## Carnitine O-acetyltransferase (zgc:154046) in Danio rerio

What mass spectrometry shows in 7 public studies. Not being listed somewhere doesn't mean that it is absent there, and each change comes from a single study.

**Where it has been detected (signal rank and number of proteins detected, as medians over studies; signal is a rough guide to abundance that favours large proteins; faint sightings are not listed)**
- heart ventricle  no. 230 of 440 (1 study)
- heart  no. 450 of 1200 (1 study)
- larval trunk  no. 1100 of 5700 (1 study)
- PAC2 cells  no. 1400 of 6400 (1 study)
- liver  no. 2700 of 5200 (1 study)
- larva  no. 3100 of 6000 (1 study)
- embryo  no. 3900 of 7700 (1 study)

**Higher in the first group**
- day 28 (late stationary phase) vs day 4 (early exponential phase) — zebrafish PAC2 embryonic cell line cultured cells — 1.6x (n=3)
- day 18 (early stationary phase) vs day 7 (mid-exponential phase) — zebrafish PAC2 embryonic cell line cultured cells — 1.7x (n=3)